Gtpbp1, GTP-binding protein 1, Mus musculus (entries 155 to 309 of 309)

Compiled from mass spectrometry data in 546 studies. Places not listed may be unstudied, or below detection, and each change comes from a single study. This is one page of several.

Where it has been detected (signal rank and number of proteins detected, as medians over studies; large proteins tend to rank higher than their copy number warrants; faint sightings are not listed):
- BV-2 cells | no. 2400 of 6200 (3 studies, 2000 to 3000)
- bEnd.3 cells | no. 2300 of 5300 (2 studies, 2100 to 2400)
- pancreatic islets | no. 2400 of 5900 (5 studies, 1300 to 2800)
- cortical cultures (Mus musculus with Human alphaherpesvirus 1) | no. 2000 of 4100 (1 study)
- immortalized bone marrow-derived macrophages | no. 2400 of 5700 (2 studies, 2100 to 2600)
- fetal liver HSPCs | no. 1900 of 3800 (1 study)
- striatum | no. 2400 of 5700 (7 studies, 1900 to 3400)
- colon | no. 2000 of 3900 (7 studies, 1800 to 3800)
- brain | no. 2400 of 5600 (37 studies, middle half 2100 to 2600)
- late 2-cell embryo | no. 2300 of 5200 (2 studies, 2200 to 2400)
- stomach | no. 2800 of 7700 (3 studies, 2000 to 2900)
- back skin | no. 1900 of 3600 (1 study)
- aorta | no. 2200 of 4600 (2 studies, 1700 to 2600)
- midbrain | no. 2300 of 5100 (1 study)
- colon epithelial cells | no. 2500 of 5800 (4 studies, 1500 to 2800)
- lung tumor | no. 2300 of 5000 (2 studies, 890 to 3700)
- alveolar type 2 cells | no. 2000 of 3700 (1 study)
- synovial fluid cells | no. 1800 of 3100 (1 study)
- MIN6 cells | no. 2500 of 5600 (2 studies, 1300 to 3600)
- muscle | no. 1900 of 3500 (1 study)
- brain endothelial cells | no. 2400 of 5500 (3 studies, 2300 to 3000)
- intestinal organoids | no. 2400 of 5300 (2 studies, 1900 to 2900)
- right atrium | no. 2400 of 5500 (2 studies, 2400 to 2500)
- testis | no. 2700 of 6600 (6 studies, 2100 to 3900)
- submandibular gland | no. 2100 of 3900 (1 study)
- AML12 cells | no. 2100 of 4100 (3 studies, 2000 to 2600)
- dentate gyrus granule cell layer | no. 2000 of 3700 (1 study)
- peritoneal exudate cells | no. 2300 of 4700 (1 study)
- left atrium | no. 2400 of 5300 (2 studies, 2400 to 2500)
- calvaria | no. 2300 of 4600 (1 study)
- astrocytes | no. 2800 of 6800 (2 studies, 1500 to 4100)
- peritoneal mast cells | no. 2300 of 4700 (1 study)
- small intestine epithelium | no. 2400 of 4900 (1 study)
- late 1-cell embryo | no. 2500 of 5200 (2 studies, 2200 to 2700)
- hippocampus | no. 2400 of 4800 (25 studies, middle half 2000 to 2800)
- dorsal root ganglion | no. 3200 of 8800 (2 studies, 3100 to 3400)
- proximal colon | no. 2700 of 5900 (1 study)
- tibialis anterior muscle | no. 1900 of 3000 (1 study)
- splenic red pulp macrophages | no. 2800 of 6400 (1 study)
- spleen T cells | no. 2000 of 3300 (1 study)
- diaphragm | no. 2700 of 6100 (1 study)
- nucleus pulposus | no. 2300 of 4300 (1 study)
- soleus muscle | no. 2500 of 5000 (3 studies, 2400 to 3000)
- cerebral cortex | no. 2500 of 5000 (13 studies, middle half 1900 to 2700)
- right ventricle | no. 2500 of 4900 (3 studies, 2500 to 2700)
- pancreatic cancer cells | no. 3000 of 7100 (1 study)
- primary neurons | no. 3400 of 9200 (1 study)
- forebrain | no. 3100 of 7600 (1 study)
- distal colon | no. 2800 of 6000 (1 study)
- hypothalamus | no. 2800 of 6300 (5 studies, 2400 to 3500)
- cortico-hippocampal neurons | no. 2300 of 4000 (1 study)
- brown adipose tissue | no. 2800 of 6000 (5 studies, 2500 to 4200)
- Th17 cells | no. 2500 of 4600 (2 studies, 1400 to 3500)
- tenocytes | no. 2900 of 6200 (1 study)
- peritoneal macrophages | no. 3000 of 6800 (1 study)
- bone marrow-derived macrophages | no. 2900 of 6300 (6 studies, 1700 to 3500)
- N9 microglia | no. 2900 of 6300 (1 study)
- intestinal epithelial cells | no. 3100 of 7300 (1 study)
- sublingual gland | no. 2300 of 3900 (1 study)
- left ventricle | no. 2600 of 4900 (4 studies, 2500 to 3500)
- heart | no. 2500 of 4700 (16 studies, middle half 2300 to 2800)
- liver-recruited macrophages | no. 2500 of 4600 (1 study)
- ileum | no. 2900 of 6100 (1 study)
- gonadal white adipocytes | no. 3300 of 7600 (1 study)
- quadriceps muscle | no. 2600 of 4700 (2 studies, 2400 to 2700)
- kidney | no. 2900 of 5900 (17 studies, middle half 2600 to 3100)
- granulosa cells | no. 2100 of 3200 (1 study)
- MII oocytes | no. 2700 of 5200 (2 studies, 2400 to 3000)
- ovary | no. 3100 of 6900 (2 studies, 2700 to 3600)
- gastrocnemius muscle | no. 2500 of 4300 (2 studies, 2100 to 2900)
- skeletal muscle | no. 2600 of 4600 (5 studies, 2000 to 3900)
- liver | no. 2900 of 5700 (51 studies, middle half 2600 to 3300)
- pericytes | no. 2700 of 5000 (1 study)
- subcutaneous white adipose tissue | no. 3000 of 6100 (3 studies, 2400 to 3200)
- small intestine | no. 3000 of 6000 (2 studies, 2500 to 3500)
- cortical astrocytes | no. 3100 of 6500 (1 study)
- cardiomyocytes | no. 3000 of 5800 (2 studies, 2600 to 3300)
- E0771 cells | no. 3100 of 6000 (1 study)
- podocytes | no. 2900 of 5500 (2 studies, 1800 to 4000)
- blood basophils | no. 2400 of 3700 (1 study)
- cortex | no. 2600 of 4200 (1 study)
- hippocampal CA pyramidal cell layer | no. 2500 of 3800 (1 study)
- C2C12 myotubes | no. 2500 of 3800 (3 studies, 2300 to 3400)
- ML-1 cells | no. 3400 of 7000 (1 study)
- inhibitory forebrain neurons | no. 2500 of 3800 (1 study)
- liver sinusoidal endothelial cells | no. 3400 of 6500 (1 study)
- kidney tubules | no. 3400 of 6100 (2 studies)
- subcutaneous adipose tissue | no. 4000 of 8700 (1 study)
- sciatic nerve | no. 3700 of 7000 (3 studies, 3500 to 3700)
- hepatocytes | no. 3800 of 7700 (2 studies, 2700 to 4900)
- epididymal white adipose tissue | no. 3000 of 4800 (3 studies, 2600 to 3300)
- kidney medullary cells | no. 2900 of 4200 (1 study)
- gastric epithelial cells | no. 2900 of 4400 (1 study)
- visceral adipose tissue | no. 4100 of 8700 (1 study)
- mini-oocytes | no. 3700 of 6000 (1 study)
- adipose tissue | no. 4500 of 6500 (1 study)
- hepatoma cells | no. 5300 of 8600 (1 study)

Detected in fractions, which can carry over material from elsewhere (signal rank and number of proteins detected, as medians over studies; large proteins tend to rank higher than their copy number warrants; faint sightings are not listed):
- blood plasma, extracellular vesicles | no. 92 of 1500 (1 study)
- bone marrow, cytoplasm | no. 850 of 7300 (1 study)
- retina outer nuclear layer, outer nuclear layer | no. 590 of 3200 (1 study)
- retina photoreceptor segments, photoreceptor segments | no. 660 of 3000 (1 study)
- C2C12 cells, cytoplasm | no. 1000 of 6900 (1 study)
- brain endothelial cells, extracellular vesicles | no. 880 of 4900 (1 study)
- bone marrow neutrophils, neutrophil extracellular traps | no. 1200 of 4600 (1 study)
- retina, membranes | no. 1100 of 4200 (1 study)
- MH-S cells, extracellular vesicles | no. 1200 of 4300 (1 study)
- stem cells, chromatin | no. 1400 of 4600 (1 study)
- cerebral cortex, synaptoneurosomes | no. 2100 of 8600 (1 study)
- pluripotent stem cells, chromatin | no. 1700 of 5600 (1 study)
- brain microvessels, microvascular fragments | no. 2300 of 9100 (1 study)
- hippocampus, cytosol | no. 2100 of 7800 (1 study)
- cerebral cortex, cytosol | no. 2200 of 8200 (1 study)

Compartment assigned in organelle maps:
- cytoplasm | liver

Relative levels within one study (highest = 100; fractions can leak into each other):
- thymus 100, spleen 43, lung 8
- microglia 100, cultured microglia 71, BV-2 cells 49
- bone marrow 100, spleen 82, brain 38, large intestine 36, down to small intestine 15
- paw skin 100, dorsal root ganglion 50, dorsal spinal cord 42, sciatic nerve 40
- fractions of neural stem cells: cytosol 100, whole 51, nucleus 13

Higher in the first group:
- day 3 vs day 0 of reprogramming, CYLD-deficient — mouse embryonic fibroblasts and early iPSC colonies during reprogramming with Yamanaka factors — 1.6× (n=3)
- 48 h vs 0 h — mouse embryonic stem cell-derived gastruloids — 1.5× (n=3)
- cycloheximide vs control — mouse NIH/3T3 fibroblasts — 1.5× (n=4)

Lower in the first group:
- voluntary wheel running vs sedentary, female mice at ZT4 — biceps femoris muscle of young mice — 1.6× (n=3)
- wild-type C. rodentium-attached cells (6 dpi) vs uninfected — EpCAM+ colonic epithelial cells sorted from distal colon of C57BL/6 mice — 1.5× (n=3)
- CRM12 C. rodentium-attached cells (6 dpi) vs uninfected — EpCAM+ colonic epithelial cells sorted from distal colon of C57BL/6 mice — 1.6× (n=3)
- day 21 vs day 7 of osteogenic differentiation — matrix vesicles isolated from extracellular matrix of MC3T3-E1 mouse osteoblast cultures — 2.4× (n=3)
- tirapazamine-resistant subline (kept in 5 µM tirapazamine) vs parental line — mouse MH22a hepatoma cells — 1.4× (n=3)

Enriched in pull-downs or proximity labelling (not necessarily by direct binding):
- anti-Menin pull-down vs control IgG pull-down — cerebral cortex of E18.5 mouse embryos — quantified only in Menin IP (n=2)
- Biotin-pd7SK pull-down vs scrambled Biotin-scr control — streptavidin pull-downs with biotinylated RNA oligonucleotides from lysate of mouse NSC-34 cells — 5.5× (n=3)
- wild-type Cplx4 peptide pull-down vs SNARE-binding-deficient mutant Cplx4 peptide pull-down — Cplx4 peptide affinity purifications from detergent extracts of adult mouse retina — 5.7× (n=6, technical repeats)

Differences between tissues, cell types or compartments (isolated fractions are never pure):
- brain capillary fraction vs whole brain lysate — Mus musculus — 1.6× lower (n=4)
- kidney vs brain — Mus musculus — 1.3× lower (n=2)
- liver vs brain — Mus musculus — 1.4× lower (n=2)
- nucleus vs whole cell input — mouse neural stem cells — 3.8× lower (n=4)
- nucleus vs cytosol — mouse neural stem cells — 7.5× lower (n=4)
- TIS vs parental cell lysate — Mus musculus T-cell blasts — 2.6× lower (n=3)
- exosomes vs parental cell lysate — Mus musculus T-cell blasts — 1.9× lower (n=3)
- TIS vs parental cell lysate — Mus musculus T-cell blasts — 4.4× lower (n=3)
- exosomes vs parental cell lysate — Mus musculus T-cell blasts — 1.6× lower (n=3)
- thymus vs spleen — Mus musculus — 1.8× higher (n=3)

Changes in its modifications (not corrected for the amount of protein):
- S12 phosphorylation (O08582): JAK2 V617F vs wild-type JAK2, both untreated — mouse Ba/F3 pro-B cells expressing JAK2 — 1.7× higher (n=4)
- S12 phosphorylation (O08582): ruxolitinib and EPO vs EPO alone, wild-type JAK2 — mouse Ba/F3 pro-B cells expressing JAK2 — 2.4× higher (n=4)
- S17 phosphorylation (O08582): chronic insulin vs untreated, both insulin-stimulated — mouse 3T3-L1 adipocytes differentiated in culture — 1.8× lower (n=4)
- S25 phosphorylation (O08582): chronic insulin vs untreated, both insulin-stimulated — mouse 3T3-L1 adipocytes differentiated in culture — 2.9× lower (n=4)
- S25 phosphorylation (O08582): dexamethasone vs untreated, both unstimulated — mouse 3T3-L1 adipocytes differentiated in culture — 1.8× lower (n=4)
- S25 phosphorylation (O08582): TNF vs untreated, both unstimulated — mouse 3T3-L1 adipocytes differentiated in culture — 2.2× lower (n=4)
- S25 phosphorylation (O08582): long-acting glucagon analogue vs vehicle, chow diet — liver of mice — 1.5× lower (n=4)
- S44 and/or S47 phosphorylation (O08582): 450 mOsm/l medium vs 350 mOsm/l control, both at 37 °C — quiescent primary lung fibroblasts from mice, grown to confluence in culture — 1.5× higher (n=2)
- S47 phosphorylation (O08582): high KCl (56 mM, 5 min) vs low KCl (5.6 mM, 5 min) — cultured hippocampal neurons from mouse embryos (DIV21) — 1.8× higher (n=4)
- S580 phosphorylation (O08582): JAK2 V617F vs wild-type JAK2, both untreated — mouse Ba/F3 pro-B cells expressing JAK2 — 2.8× higher (n=4)
- S580 phosphorylation (O08582): HBSS starvation (1 h) vs fed DMEM, in ULK1-re-expressing cells — ULK1/ULK2 double knockout mouse embryonic fibroblasts — 1.5× higher (n=5)
- S580 phosphorylation (O08582): etoposide (0.5 µM, 4 h) vs untreated — mouse embryonic stem cells grown in SILAC medium — 1.5× lower (n=2)
- S6 phosphorylation (O08582): 24 h of epiblast-like cell induction vs untreated — mouse embryonic stem cells (E14TG2a) differentiated towards epiblast-like cells — 9.3× lower (n=4)
- S8 phosphorylation (O08582): JAK2 V617F vs wild-type JAK2, both untreated — mouse Ba/F3 pro-B cells expressing JAK2 — 2.5× higher (n=4)
- S8 phosphorylation (O08582): ruxolitinib and EPO vs EPO alone, wild-type JAK2 — mouse Ba/F3 pro-B cells expressing JAK2 — 3× higher (n=4)
- S8 phosphorylation (O08582): 32 °C vs 37 °C, both in 350 mOsm/l medium — quiescent primary lung fibroblasts from mice, grown to confluence in culture — 1.4× higher (n=2)